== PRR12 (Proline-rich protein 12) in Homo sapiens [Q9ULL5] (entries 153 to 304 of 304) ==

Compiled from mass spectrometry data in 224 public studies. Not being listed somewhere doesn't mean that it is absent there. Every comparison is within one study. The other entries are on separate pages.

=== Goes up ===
sotorasib plus JWJ-01-306 vs sotorasib alone (3 days) — human pancreatic ductal adenocarcinoma cells — 2.3x (n=3)
ERAP1 inhibitor compound 3 (10 µM, 6 days) vs DMSO control — human THP-1 leukemia cells — 8.3x (n=3)

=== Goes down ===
CR-1-31-B (10 nM, 36 h) vs DMSO — BRAF-inhibitor-resistant human A375R melanoma cells selected with PLX4032 — 1.7x (n=4)
EBV infection (2 days) vs uninfected — primary B cells isolated from human peripheral blood and cultured — 1.6x (n=3)
EBV infection (4 days) vs uninfected — primary B cells isolated from human peripheral blood and cultured — 1.7x (n=3)
EBV infection (7 days) vs uninfected — primary B cells isolated from human peripheral blood and cultured — 1.8x (n=3)
EBV infection (14 days) vs uninfected — primary B cells isolated from human peripheral blood and cultured — 2x (n=3)
EBV infection (28 days) vs uninfected — primary B cells isolated from human peripheral blood and cultured — 1.7x (n=3)
cortical organoids (IDMA medium) vs undifferentiated iPSCs — 10-week cortical organoids differentiated from human induced pluripotent stem cells vs human induced pluripotent stem cells (UCLiOO017-A-1 line) — 14x (n=3)
covalent PIN1 inhibitor CL41 vs DMSO — cultured human cells — 1.5x (n=2)
covalent PIN1 inhibitor CL71 vs DMSO — cultured human cells — 1.4x (n=2)
late basophilic stage vs proerythroblast/early basophilic stage — FACS-sorted erythroid cells from in vitro differentiation of human CD34+ hematopoietic stem and progenitor cells — 1.7x (n=4)
venetoclax-azacitidine resistant subline vs parental — human HL-60 acute myeloid leukemia cells — 1.7x (n=4)
replicative senescent vs proliferative, both ATP-supplemented — NP-40-insoluble fraction of human IMR90 lung fibroblasts — 1.6x (n=4)
induced hepatocytes vs iPSCs, both control — induced hepatocytes differentiated from human iPSCs in culture vs human induced pluripotent stem cells — 3.1x (n=5)
day 8 vs day 0 of neuronal differentiation — H9 human embryonic stem cells differentiating into induced neurons by NGN2 induction — 1.9x (n=2)
day 10 vs day 0 of neuronal differentiation — H9 human embryonic stem cells differentiating into induced neurons by NGN2 induction — 2.5x (n=2)
day 7 of neuronal induction vs undifferentiated iPSCs — human iPSC-derived cells carrying doxycycline-inducible NGN2, cultured feeder-free — 2.2x (n=3)
day 14 of neuronal induction vs undifferentiated iPSCs — human iPSC-derived cells carrying doxycycline-inducible NGN2, cultured feeder-free — 2.5x (n=3)
iPSC-derived endothelial cells (day 21) vs undifferentiated iPSCs — human iPSC-derived endothelial cells vs human induced pluripotent stem cells — 2.4x (n=3)
day 17 of differentiation vs day 0 — human induced pluripotent stem cells differentiated into keratinocytes in culture — 1.8x (n=5)
day 10 of neuronal differentiation vs undifferentiated iPSCs — human KOLF2.1J iPSCs differentiated into neurons in culture — 1.8x (n=5)
day 14 of neuronal differentiation vs undifferentiated iPSCs — human KOLF2.1J iPSCs differentiated into neurons in culture — 2.3x (n=5)
day 21 of neuronal differentiation vs undifferentiated iPSCs — human KOLF2.1J iPSCs differentiated into neurons in culture — 2.5x (n=5)
day 28 of neuronal differentiation vs undifferentiated iPSCs — human KOLF2.1J iPSCs differentiated into neurons in culture — 2.8x (n=5)
day 21 of differentiation vs day 0 iPSCs — human Ff-I01 iPSCs differentiated into hepatocyte-like cells in 2D culture — 2.1x (n=3)
compound T (48 h) vs DMSO — human LNCaP cells — 1.6x (n=3)
STARD7 shRNA knockdown vs control shRNA — human MCF7 breast cancer cells — 3.4x (n=3)
palbociclib (7 days) vs DMSO, in serum-containing medium — human MDA-MB-231 breast cancer cells — 1.4x (n=2)
palbociclib (7 days) vs DMSO, serum-free medium for the last 24 h — human MDA-MB-231 breast cancer cells — 1.5x (n=3)
radioresistant vs parental (radiosensitive) — human MDA-MB-231 triple-negative breast cancer cells — 2.6x (n=3)
RMC-7977 (168 h) vs DMSO — human PANC-1 pancreatic cancer cells — 1.7x (n=3)
day 18 vs day 0 of neuronal induction, 2D culture — human ReNcell neural stem cells differentiated into neurons — 1.4x (n=2)
day 8 vs day 0 of neuronal induction, 3D culture — human ReNcell neural stem cells differentiated into neurons — 1.5x (n=2)
day 18 vs day 0 of neuronal induction, 3D culture — human ReNcell neural stem cells differentiated into neurons — 3.7x (n=2)
10 µM TBBPA vs DMSO (8 days) — in vitro differentiated human SGBS adipocytes — 1.9x (n=4)
FT671 vs DMSO, undifferentiated — human SH-SY5Y neuroblastoma cells — 2.5x (n=3)
differentiation for 10 days vs undifferentiated, wild type — human SH-SY5Y neuroblastoma cells — 2x (n=3)
10-fold excess cysteine vs complete medium (24 h) — human SKBR3 cells — 1.7x (n=3)
SW620 vs SW480 cells — human SW620 colorectal adenocarcinoma cells vs human SW480 colorectal adenocarcinoma cells — 1.5x (n=3)
aging vs control — human WI-38 fibroblast cells — 3x

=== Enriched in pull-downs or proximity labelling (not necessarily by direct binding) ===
N-terminal miniTurbo-SOX10 pull-down vs NLS-miniTurbo control — streptavidin pull-downs of biotinylated proteins from human A375 melanoma cells expressing miniTurbo-tagged SOX10 vs streptavidin pull-downs of biotinylated proteins from human A375 melanoma cells expressing nuclear-localized miniTurbo — 17x (n=3)
BRD9-TurboID vs mCherry-TurboID control — streptavidin pull-downs of biotinylated proteins from human A549 cells expressing BRD9-TurboID vs streptavidin pull-downs of biotinylated proteins from human A549 cells expressing mCherry-TurboID — 5.4x (n=3)
PU.1-BirA vs NLS-BirA — BirA fusion streptavidin pull-downs from human CTV-1 cells — 5.8x (n=3)
PU.1 ΔQ-BirA vs NLS-BirA — BirA fusion streptavidin pull-downs from human CTV-1 cells — 3.2x (n=3)
BirA*-GR pull-down vs BirA* alone, both with dexamethasone — BioID streptavidin pull-downs of BirA*-GR from human Flp-In T-REx 293 cells vs streptavidin pull-downs of BirA* control from human Flp-In T-REx 293 cells — quantified only in GR Dex (n=2)
BirA*-ALKBH5 pull-down vs BirA* alone — streptavidin BioID pull-downs from human HEK293 T-REx Flp-In cells — quantified only in ALKBH5 bait (n=3)
BirA*-CAPAM pull-down vs NLS-BirA* — streptavidin BioID pull-downs from human HEK293 T-REx Flp-In cells — 2x (n=3)
TurboID-PARP7 pull-down vs parental cells without TurboID — streptavidin pull-downs of biotinylated proteins from human HAP1 cells — quantified only in TurboID-PARP7 (n=3)
EYA4-APEX vs cytosolic APEX — APEX proximity-labelling streptavidin pull-downs from human HEK293 cells expressing mu-opioid receptor — 5.7x (n=3)
BirA*-CoREST1 pull-down vs BirA*-NLS — streptavidin pull-downs from human HEK293T cells transiently expressing BirA* fusion proteins — 2.4x (n=3)
N-terminal BirA-PAX3-FOXO1 proximity labelling vs BirA alone — streptavidin pull-downs of biotinylated proteins from human HEK293T cells — quantified only in N-BirA PAX3-FOXO1 (n=4)
C-terminal BirA-PAX3-FOXO1 proximity labelling vs BirA alone — streptavidin pull-downs of biotinylated proteins from human HEK293T cells — quantified only in C-BirA PAX3-FOXO1 (n=4)
BioID-Myc-EYA4 pull-down vs BioID-Myc alone — streptavidin pull-downs of biotinylated proteins from human HEK293T cells expressing BioID-Myc constructs — 4x (n=4)
MAFG miniTurbo pull-down (DMSO) vs NLS-miniTurbo control — streptavidin pull-downs of biotinylated proteins from human HEK293T cells expressing miniTurbo fusions — 21x (n=2)
ZNF746 miniTurbo pull-down (DMSO) vs NLS-miniTurbo control — streptavidin pull-downs of biotinylated proteins from human HEK293T cells expressing miniTurbo fusions — 66x (n=3)
TTP zinc-finger mutant-APEX2 pull-down vs GFP-APEX2 control — streptavidin pull-downs of APEX2-labelled proteins from doxycycline-induced human HEK293T cells expressing APEX2 fusion constructs — 2.2x (n=3)
FOXA1-BioID vs GFP-BioID — streptavidin pull-downs of BioID fusions from human LNCaP cells — 50x (n=3)
ERα-Flag BAR without doxycycline vs with doxycycline (ERα-Flag silenced) — anti-Flag BAR pull-downs from human MCF7-Tet-Off cells with inducible ERα-Flag — 4.8x (n=3)
IRF9-TurboID vs TurboID-GFP, both with IFN-α2 for 20 min — streptavidin pull-downs of biotinylated proteins from human MRC-5/hTERT lung fibroblasts expressing TurboID fusions — quantified only in IRF9 20 min (n=3)
IRF9-TurboID vs TurboID-GFP, both with IFN-α2 for 120 min — streptavidin pull-downs of biotinylated proteins from human MRC-5/hTERT lung fibroblasts expressing TurboID fusions — quantified only in IRF9 120 min (n=3)
EVI1 IP vs IgG IP, in 4x PLASS control cells — anti-EVI1 immunoprecipitates from nuclear lysates of human MUTZ3 cells vs IgG control immunoprecipitates from nuclear lysates of human MUTZ3 cells — quantified only in EVI1 IP PLASS (n=3)
C/EBPα p42-BirA vs BirA alone — neutravidin pull-downs of biotinylated proteins from human NB4 cells expressing BirA ligase — 17x (n=8)
C/EBPα p30-BirA vs BirA alone — neutravidin pull-downs of biotinylated proteins from human NB4 cells expressing BirA ligase — 20x (n=4)
FOXA1-BioID vs GFP-BioID — streptavidin pull-downs of BioID fusions from human NCI-H660 cells — quantified only in FOXA1 bait (n=3)
FOXA2-BioID vs GFP-BioID — streptavidin pull-downs of BioID fusions from human NCI-H660 cells — quantified only in FOXA2 bait (n=3)
myc-BirA*-TLE1 proximity labelling vs myc-BirA* alone — streptavidin pull-downs from human U2OS cells expressing myc-BirA* constructs — quantified only in TLE1 bait (n=2)
myc-BirA*-TLE3 proximity labelling vs myc-BirA* alone — streptavidin pull-downs from human U2OS cells expressing myc-BirA* constructs — quantified only in TLE3 bait (n=2)
MCL1 pull-down vs control IgG, in control siRNA cells — immunoprecipitates from human U2OS cells — quantified only in MCL1 IP, control siRNA (n=3)
MCL1 pull-down vs control IgG, in HUWE1 siRNA cells — immunoprecipitates from human U2OS cells — quantified only in MCL1 IP, HUWE1 knockdown (n=3)
AR pull-down vs normal rabbit serum control pull-down, both with DHT for 2 h — RIME chromatin pull-downs from human VCaP cells — quantified only in AR DMSO DHT (n=3)

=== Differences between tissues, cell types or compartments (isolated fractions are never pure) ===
nucleus vs cytosol, resting cells — Homo sapiens CD4+ T cells — 7.9x higher (n=3)
fibroblastic foci vs IPF alveoli — laser-capture microdissected formalin-fixed lung tissue from humans — 19x higher (n=12)
foreskin fibroblasts vs H9 embryonic stem cells — Homo sapiens — 1.3x lower (n=3)
foreskin fibroblasts vs HS980 embryonic stem cells — Homo sapiens — 1.6x lower (n=3)
nuclear fraction vs cytoplasmic fraction — Homo sapiens HEK293F cells — quantified only in nucleus input (n=4)
nucleus vs whole cell input — human neural stem cells — 2.9x higher (n=4)
nucleus vs cytosol — human neural stem cells — 5.7x higher (n=4)
RKO cells vs iPSCs — Homo sapiens — 4.1x lower (n=3)
whole adipose tissue vs stromal vascular fraction — Homo sapiens — 7.3x higher (n=7)

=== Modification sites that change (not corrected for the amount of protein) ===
K1068 acetylation (Q9ULL5): MS-275 (3 µM, 24 h) vs untreated — human HAP1 cells — 1.4x higher (n=3)
K1093 acetylation (Q9ULL5): MS-275 (3 µM, 24 h) vs untreated — human HAP1 cells — 1.5x lower (n=3)
K1198 acetylation (Q9ULL5): MS-275 (3 µM, 24 h) vs untreated — human HAP1 cells — 1.5x lower (n=3)
K1731 acetylation (Q9ULL5): MS-275 (3 µM, 24 h) vs untreated — human HAP1 cells — 1.3x lower (n=3)
K348 acetylation (Q9ULL5): HDAC3 knockout with catalytically inactive HDAC3 vs wild type — human HAP1 cells — 1.3x higher (n=3)
K390 acetylation (Q9ULL5): MS-275 (3 µM, 24 h) vs untreated — human HAP1 cells — 1.7x lower (n=3)
K416 acetylation (Q9ULL5): MS-275 (3 µM, 24 h) vs untreated — human HAP1 cells — 1.7x lower (n=3)
S1061 phosphorylation (Q9ULL5): 10% serum (10 min) vs untreated — human cardiac myocytes (HCM) in culture — 2.3x higher (n=4)
S1061 phosphorylation (Q9ULL5): 10% serum (10 min) vs untreated — human ML-1 cells — 1.9x higher (n=4)
S1077 phosphorylation (Q9ULL5): 30 min anti-IgM stimulation vs unstimulated, both with DMSO solvent — human BL-2 Burkitt lymphoma cells — 2x lower (n=2)
S1077 phosphorylation (Q9ULL5): 10% serum (10 min) vs untreated — human BT-474 cells — 2.2x lower (n=4)
S1077 phosphorylation (Q9ULL5): 10% serum (10 min) vs untreated — human HaCaT cells — 19x higher (n=4)
S1077 phosphorylation (Q9ULL5): LB-100 (4 µM, 12 h) vs untreated — human SW-480 colorectal adenocarcinoma cells — 1.8x higher (n=4)
S1135 phosphorylation (Q9ULL5): 10% serum (10 min) vs untreated — human cardiac myocytes (HCM) in culture — 2x lower (n=4)
S1230 phosphorylation (Q9ULL5): 30 min anti-IgM stimulation vs unstimulated, both with DMSO solvent — human BL-2 Burkitt lymphoma cells — 1.3x higher (n=2)
S1308 phosphorylation (Q9ULL5): GLP-1 (100 nM) vs buffer with 10 mM glucose — human pancreatic islets from an organ donor — 2.5x lower (n=4)
S1381 and/or S1382 phosphorylation (Q9ULL5): okadaic acid vs untreated — human retinal pigment epithelial cells — 1.5x lower (n=3)
S176 phosphorylation (Q9ULL5): 10% serum (10 min) vs untreated — human DLD-1 cells — 10x higher (n=4)
S176 phosphorylation (Q9ULL5): 10% serum (10 min) vs untreated — human ML-1 cells — 5.9x higher (n=4)
S184 phosphorylation (Q9ULL5): 10% serum (10 min) vs untreated — human DLD-1 cells — 7.7x higher (n=4)
S332 phosphorylation (Q9ULL5): 30 min anti-IgM stimulation vs unstimulated, both with DMSO solvent — human BL-2 Burkitt lymphoma cells — 1.4x lower (n=2)
S332 phosphorylation (Q9ULL5): 10% serum (10 min) vs untreated — human cardiac myocytes (HCM) in culture — 3.8x lower (n=4)
S332 phosphorylation (Q9ULL5): 10% serum (10 min) vs untreated — human ML-1 cells — 1.5x lower (n=4)
S332 phosphorylation (Q9ULL5): DYRK1B-SFB overexpression (doxycycline, 36 h) vs DYRK1B control line — human RPE1 epithelial cells — 2.3x lower (n=2)
S386 phosphorylation (Q9ULL5): 10% serum (10 min) vs untreated — human cardiac myocytes (HCM) in culture — 2x higher (n=4)
S386 phosphorylation (Q9ULL5): 10% serum (10 min) vs untreated — human DLD-1 cells — 1.9x higher (n=4)
S386 phosphorylation (Q9ULL5): FGF4 (1 h) vs untreated — human MCF-7 breast cancer cells — 2.2x higher (n=3)
S386 phosphorylation (Q9ULL5): 10% serum (10 min) vs untreated — human ML-1 cells — 1.9x higher (n=4)
S386 phosphorylation (Q9ULL5): DYRK1B-SFB overexpression (doxycycline, 36 h) vs DYRK1B control line — human RPE1 epithelial cells — 1.5x lower (n=2)
S386 phosphorylation (Q9ULL5): SCF (8 min) vs untreated — human skin-derived mast cells cultured from skin — 4.9x higher (n=3)
S386 phosphorylation (Q9ULL5): SCF (30 min) vs untreated — human skin-derived mast cells cultured from skin — 3.4x higher (n=3)
S386 phosphorylation (Q9ULL5): SCF (8 min) vs untreated — human skin-derived mast cells cultured from foreskin tissue — 4.9x higher (n=3)
S386 phosphorylation (Q9ULL5): SCF (30 min) vs untreated — human skin-derived mast cells cultured from foreskin tissue — 3.4x higher (n=3)
S386 phosphorylation (Q9ULL5): 4 days vs 0 min of differentiation — human pluripotent stem cells differentiating into cerebral organoids — 1.5x lower (n=4)
S386 phosphorylation (Q9ULL5): 8 days vs 0 min of differentiation — human pluripotent stem cells differentiating into cerebral organoids — 1.7x lower (n=4)
S444 phosphorylation (Q9ULL5): 10% serum (10 min) vs untreated — human ML-1 cells — 17x lower (n=4)
S570 phosphorylation (Q9ULL5): 10% serum (10 min) vs untreated — human DLD-1 cells — 2.2x higher (n=4)
S582 phosphorylation (Q9ULL5): 10% serum (10 min) vs untreated — human cardiac myocytes (HCM) in culture — 1.9x higher (n=4)
S582 phosphorylation (Q9ULL5): 10% serum (10 min) vs untreated — human DLD-1 cells — 3x higher (n=4)
S865 phosphorylation (Q9ULL5): cisplatin for 24 h vs untreated, V5 control cells — human OVCAR5 ovarian cancer cells — quantified only in V5 cisplatin 24h (n=4)
S865 phosphorylation (Q9ULL5): copanlisib (24 h) vs vehicle control (24 h) — human pancreatic ductal adenocarcinoma cells — 1.9x higher (n=3)
S865 phosphorylation (Q9ULL5): copanlisib plus subasumstat (24 h) vs vehicle control (24 h) — human pancreatic ductal adenocarcinoma cells — 1.7x higher (n=3)
S865 phosphorylation (Q9ULL5): DYRK1B-SFB overexpression (doxycycline, 36 h) vs DYRK1B control line — human RPE1 epithelial cells — 1.3x higher (n=2)
S915 phosphorylation (Q9ULL5): cisplatin for 24 h vs untreated, V5-CT45 cells — human OVCAR5 ovarian cancer cells — 2.5x higher (n=4)
S915 phosphorylation (Q9ULL5): USP7 inhibitor (2 h) vs untreated — human retinal pigment epithelial cells — 2.2x lower (n=3)
S915 phosphorylation (Q9ULL5): USP7 inhibitor (4 h) vs untreated — human retinal pigment epithelial cells — 2.8x lower (n=2)
S915 phosphorylation (Q9ULL5): okadaic acid vs untreated — human retinal pigment epithelial cells — 2x lower (n=3)
S915 and/or S917 phosphorylation (Q9ULL5): monkeypox virus infection (12 h) vs mock — human foreskin fibroblast HFF-1 cells — quantified only in mock 12 h (n=5)
S917 phosphorylation (Q9ULL5): 30 min anti-IgM stimulation vs unstimulated, both with DMSO solvent — human BL-2 Burkitt lymphoma cells — 2x lower (n=2)
S917 phosphorylation (Q9ULL5): DYRK1A(WT)-SFB overexpression vs parental — human RPE-1 retinal pigment epithelial cells — 1.3x lower (n=4)
T1192 phosphorylation (Q9ULL5): 30 min anti-IgM stimulation vs unstimulated, both with DMSO solvent — human BL-2 Burkitt lymphoma cells — 1.8x lower (n=2)
T1561 phosphorylation (Q9ULL5): MRTX1257 (24 h) vs DMSO — human SW837 colorectal cancer cells — 1.7x higher (n=4)
T1561 phosphorylation (Q9ULL5): MRTX1257 (72 h) vs DMSO — human SW837 colorectal cancer cells — 2.1x higher (n=4)
T1561 and/or S1568 phosphorylation (Q9ULL5): USP7 inhibitor (2 h) vs untreated — human retinal pigment epithelial cells — 1.5x lower (n=3)
T1561 and/or S1568 phosphorylation (Q9ULL5): USP7 inhibitor (4 h) vs untreated — human retinal pigment epithelial cells — 1.3x lower (n=2)
T1561 and/or S1568 phosphorylation (Q9ULL5): okadaic acid vs untreated — human retinal pigment epithelial cells — 1.3x lower (n=3)
T1705 phosphorylation (Q9ULL5): 10% serum (10 min) vs untreated — human DLD-1 cells — 2.4x lower (n=4)
T1705 phosphorylation (Q9ULL5): MRTX1257 (24 h) vs DMSO — human NCI-H358 lung cancer cells — 1.7x lower (n=4)
T1705 phosphorylation (Q9ULL5): 10% serum (10 min) vs untreated — human HepG2 cells — 2.8x lower (n=4)
T1705 phosphorylation (Q9ULL5): MRTX1257 (24 h) vs DMSO — human MIA PaCa-2 pancreatic cancer cells — 1.7x lower (n=4)
T1705 phosphorylation (Q9ULL5): vvDD-IL2 vaccinia virus infection vs mock — human PANC-1 pancreatic carcinoma cells — 1.4x lower (n=4)
T1705 phosphorylation (Q9ULL5): copanlisib plus subasumstat (24 h) vs vehicle control (24 h) — human pancreatic ductal adenocarcinoma cells — 1.5x lower (n=3)
T1705 phosphorylation (Q9ULL5): kinase-dead DYRK1A(K188R)-SFB vs wild-type DYRK1A-SFB overexpression — human RPE-1 retinal pigment epithelial cells — 2.8x higher (n=4)
T1705 phosphorylation (Q9ULL5): 8 days vs 0 min of differentiation — human pluripotent stem cells differentiating into cerebral organoids — 1.4x lower (n=4)
T1705 phosphorylation (Q9ULL5): MRTX1257 (24 h) vs DMSO — human SW837 colorectal cancer cells — 1.4x lower (n=4)
T224 phosphorylation (Q9ULL5): 10% serum (10 min) vs untreated — human ML-1 cells — 2.5x lower (n=4)
T738 phosphorylation (Q9ULL5): MRTX1257 (24 h) vs DMSO — human NCI-H358 lung cancer cells — 1.4x higher (n=4)
T738 phosphorylation (Q9ULL5): MRTX1257 (72 h) vs DMSO — human NCI-H358 lung cancer cells — 1.4x higher (n=4)
T738 phosphorylation (Q9ULL5): Salmonella infection (30 min) vs uninfected — human HCT116 cells — 1.8x higher (n=3)
Y266 phosphorylation (Q9ULL5): 10% serum (10 min) vs untreated — human DLD-1 cells — 1.8x higher (n=4)
Y380 phosphorylation (Q9ULL5): 10% serum (10 min) vs untreated — human DLD-1 cells — 16x higher (n=4)
Y688 phosphorylation (Q9ULL5): 10% serum (10 min) vs untreated — human DLD-1 cells — 3.4x higher (n=4)